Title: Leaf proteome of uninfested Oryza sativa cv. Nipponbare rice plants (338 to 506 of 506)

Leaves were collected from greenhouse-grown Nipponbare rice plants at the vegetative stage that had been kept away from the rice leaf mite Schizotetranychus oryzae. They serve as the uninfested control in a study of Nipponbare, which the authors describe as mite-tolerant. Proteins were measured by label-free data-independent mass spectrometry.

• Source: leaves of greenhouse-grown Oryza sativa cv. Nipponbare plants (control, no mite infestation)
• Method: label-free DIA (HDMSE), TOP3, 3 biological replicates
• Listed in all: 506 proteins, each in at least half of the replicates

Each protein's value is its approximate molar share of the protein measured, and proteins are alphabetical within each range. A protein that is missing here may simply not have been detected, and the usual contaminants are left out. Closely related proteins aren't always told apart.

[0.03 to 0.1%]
• 24K23.14 (DUF26-like protein)
• AGPL1 (Glucose-1-phosphate adenylyltransferase large subunit 1, chloroplastic/amyloplastic)
• AIP2 (DEAD-box ATP-dependent RNA helicase 15)
• BIP1 (Heat shock 70 kDa protein BIP1)
• CAD8B (Probable cinnamyl alcohol dehydrogenase 8B)
• CHS1 (Chalcone synthase 1)
• CLPC1 (Chaperone protein ClpC1, chloroplastic)
• FTSH1 (ATP-dependent zinc metalloprotease FTSH 1, chloroplastic)
• GAPC3 (Glyceraldehyde-3-phosphate dehydrogenase 3, cytosolic)
• HEMB (Delta-aminolevulinic acid dehydratase, chloroplastic)
• ISPG (4-hydroxy-3-methylbut-2-en-1-yl diphosphate synthase (ferredoxin), chloroplastic)
• JAC1 (Dirigent protein)
• LOC_Os03g04260 (Glutathione S-transferase, N-terminal domain containing protein, expressed)
• LOC_Os03g05730 (Cell division cycle protein 48, putative, expressed)
• LOC_Os03g11410 (Mitochondrial processing peptidase beta subunit, mitochondrial, putative, expressed)
• LOC_Os03g16860 (70 kDa heat shock protein)
• LOC_Os03g54890 (60S ribosomal protein L13a-2, putative, expressed)
• LOC_Os03g55280 (Aspartate-semialdehyde dehydrogenase family protein, expressed)
• LOC_Os03g62370 (Os03g0840200 protein)
• LOC_Os03g63410 (Elongation factor Tu)
• LOC_Os11g05050 (Os11g0147800 protein)
• LOC_Os11g38260 (Harpin binding protein 1, putative, expressed)
• LOC_Os12g08830 (Os12g0190200 protein)
• LOC_Os12g37710 (Os12g0564400 protein)
• LOC_Os12g38150 (Os12g0569300 protein)
• MDAR3 (Monodehydroascorbate reductase 3, cytosolic)
• NTF2 (Nuclear transport factor 2)
• Os01g0104400 (Os01g0104400 protein)
• Os01g0123900 (Os01g0123900 protein)
• Os01g0326000 (Peroxidase)
• Os01g0673600 (Os01g0673600 protein)
• Os01g0682500 (Os01g0682500 protein)
• Os01g0760600 (Aspartate aminotransferase, cytoplasmic)
• Os02g0162500 (Os02g0162500 protein)
• Os02g0562700 (Gamma hydroxybutyrate dehydrogenase-like protein)
• Os02g0589400 (Glycosyltransferase)
• Os02g0704800 (Os02g0704800 protein)
• Os02g0739600 (Pyruvate dehydrogenase E1 component subunit alpha-1, mitochondrial)
• Os02g0753300 (Os02g0753300 protein)
• Os03g0122200 (Os03g0122200 protein)
• Os03g0200500 (Os03g0200500 protein)
• Os03g0311300 (Os03g0311300 protein)
• Os03g0337600 (Uroporphyrinogen decarboxylase 2, chloroplastic)
• Os03g0655700 (3-isopropylmalate dehydrogenase)
• Os03g0776000 (Glucose-6-phosphate isomerase, cytosolic A)
• Os03g0815200 (Probable methylenetetrahydrofolate reductase (NADH))
• Os04g0105700 (OSJNBb0004G23.6 protein)
• Os04g0111225 (Os04g0111225 protein)
• Os04g0610800 (Os04g0610800 protein)
• Os04g0688300 (Peroxidase)
• Os05g0157200 (Os05g0157200 protein)
• Os05g0230900 (Lactoylglutathione lyase)
• Os05g0399100 (putative endo-1,31,4-beta-D-glucanase)
• Os05g0503300 (Os05g0503300 protein)
• Os05g0582800 (Carboxypeptidase)
• Os05g0595400 (Nucleoside diphosphate kinase)
• Os06g0136600 (Os06g0136600 protein)
• Os06g0196600 (3-oxoacyl-[acyl-carrier-protein] synthase)
• Os06g0232200 (Os06g0232200 protein)
• Os06g0594100 (Os06g0594100 protein)
• Os06g0716700 (Os06g0716700 protein)
• Os07g0468100 (Os07g0468100 protein)
• Os07g0546000 (Os07g0546000 protein)
• Os07g0669100 (Xylose isomerase)
• Os08g0487800 (Os08g0487800 protein)
• Os08g0500700 (Os08g0500700 protein)
• Os09g0446800 (Os09g0446800 protein)
• Os09g0460400 (Os09g0460400 protein)
• Os09g0467200 (Os09g0467200 protein)
• Os09g0509200 (Pyruvate dehydrogenase E1 component subunit beta)
• OsIDHa (Isocitrate dehydrogenase)
• PAP3 (Probable plastid-lipid-associated protein 3, chloroplastic)
• PBD1 (Proteasome subunit beta type-2)
• PORB (Protochlorophyllide reductase B, chloroplastic)
• prx41 (Peroxidase)
• PRXIIF (Peroxiredoxin-2F, mitochondrial)
• psaB (Photosystem I P700 chlorophyll a apoprotein A2)
• RIC1 (Ras-related protein RIC1)
• RPS4 (Small ribosomal subunit protein eS4)
• SODCC2 (Superoxide dismutase [Cu-Zn] 2)

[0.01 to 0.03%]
• ACLB-1 (ATP-citrate synthase beta chain protein 1)
• AOC (Allene oxide cyclase, chloroplastic)
• AT9 (Acyl transferase 9)
• DXR (1-deoxy-D-xylulose 5-phosphate reductoisomerase, chloroplastic)
• GF14B (14-3-3-like protein GF14-B)
• GLN1-2 (Glutamine synthetase cytosolic isozyme 1-2)
• ISPF (2-C-methyl-D-erythritol 2,4-cyclodiphosphate synthase, chloroplastic)
• LOC_Os03g06200 (Phosphoserine aminotransferase)
• LOC_Os03g16920 (Heat shock cognate 70 kDa protein, putative, expressed)
• LOC_Os03g16950 (33 kDa secretory protein, putative, expressed)
• LOC_Os03g60740 (Expressed protein)
• LOC_Os10g31950 (3-ketoacyl-CoA thiolase 2, peroxisomal, putative, expressed)
• LOC_Os10g39260 (Eukaryotic aspartyl protease family protein, expressed)
• LOC_Os11g01600 (Macrophage migration inhibitory factor family protein, expressed)
• LOC_Os11g48080 (Os11g0708500 protein)
• LOC_Os12g02330 (Non-specific lipid-transfer protein)
• LOC_Os12g39860 (Adenine phosphoribosyltransferase 1, putative, expressed)
• LTP2-B (Non-specific lipid-transfer protein 2B)
• ndhJ (NAD(P)H-quinone oxidoreductase subunit J, chloroplastic)
• Os01g0143800 (Os01g0143800 protein)
• Os01g0208700 (Os01g0208700 protein)
• Os01g0326300 (Peroxidase)
• Os01g0382400 (Os01g0382400 protein)
• Os01g0563000 (Peptidylprolyl isomerase)
• Os01g0953600 (Probable NADPH:quinone oxidoreductase 1)
• Os02g0102900 (60 kDa chaperonin beta subunit)
• Os02g0117600 (Peptidylprolyl isomerase)
• Os02g0131400 (Os02g0131400 protein)
• Os02g0194100 (Citrate synthase)
• Os02g0199900 (Os02g0199900 protein)
• Os02g0234500 (Os02g0234500 protein)
• Os02g0244700 (Os02g0244700 protein)
• Os02g0591700 (60S ribosomal protein L6)
• Os02g0612900 (Os02g0612900 protein)
• Os02g0831800 (Os02g0831800 protein)
• Os03g0255100 (Os03g0255100 protein)
• Os03g0670700 (Os03g0670700 protein)
• Os03g0859600 (Os03g0859600 protein)
• Os03g0859700 (Os03g0859600 protein)
• Os04g0117900 (Os04g0117800 protein)
• Os04g0165700 (Cysteine synthase)
• Os04g0266900 (OSJNBa0072D08.7 protein)
• Os04g0322100 (OSJNBb0062H02.10 protein)
• Os04g0409200 (Os04g0409200 protein)
• Os04g0650800 (D-3-phosphoglycerate dehydrogenase)
• Os04g0658300 (OSJNBa0011F23.7 protein)
• Os04g0687100 (OSJNBa0070M12.12 protein)
• Os05g0295800 (Lactoylglutathione lyase)
• Os05g0568900 (Os05g0568900 protein)
• Os06g0214850 (Os06g0214850 protein)
• Os06g0256500 (Glucose-6-phosphate isomerase, cytosolic B)
• Os06g0264300 (Os06g0264300 protein)
• Os06g0632200 (Os06g0632200 protein)
• Os07g0129300 (Os07g0129300 protein)
• Os07g0147900 (Ferredoxin--NADP reductase, embryo isozyme, chloroplastic)
• Os07g0162500 (Os07g0162500 protein)
• Os07g0413800 (Os07g0413800 protein)
• Os07g0630800 (Os07g0630800 protein)
• Os08g0114300 (Os08g0114300 protein)
• Os08g0434300 (Malate dehydrogenase)
• Os09g0115500 (CBS domain containing protein-like)
• Os09g0249700 (Os09g0249700 protein)
• Os09g0482200 (Os09g0482200 protein)
• Os09g0505700 (Os09g0505700 protein)
• Os09g0529100 (Os09g0529100 protein)
• Os10g0442600 (Os10g0442600 protein)
• Os12g0235800 (Os12g0235800 protein)
• Os12g0520200 (Phenylalanine ammonia-lyase)
• Os12g0628600 (Thaumatin-like protein)
• PAE1 (Proteasome subunit alpha type-5)
• prx15 (Peroxidase)
• prx22 (Peroxidase)
• RACK1B (Small ribosomal subunit protein RACK1y)
• RAP (Aspartic proteinase)
• SALT (Salt stress-induced protein)
• SPP2 (Sucrose-phosphatase 2)
• TUBB7 (Tubulin beta-7 chain)
• TUBB8 (Tubulin beta-8 chain)
• UAM3 (UDP-arabinopyranose mutase 3)
• ZB8 (Phenylalanine ammonia-lyase)

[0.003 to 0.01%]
• Cht8 (Chitinase 8)
• GSTU6 (Probable glutathione S-transferase GSTU6)
• LOC_Os03g60620 (Heat shock cognate 70 kDa protein 2, putative, expressed)
• LOC_Os12g37260 (Lipoxygenase)
• Os01g0851700 (Alpha-1,4 glucan phosphorylase)
• Os07g0162400 (Os07g0162400 protein)
• pinA (Bowman-Birk type proteinase inhibitor A)
• prx86 (Peroxidase)
• RCS3 (Cysteine synthase)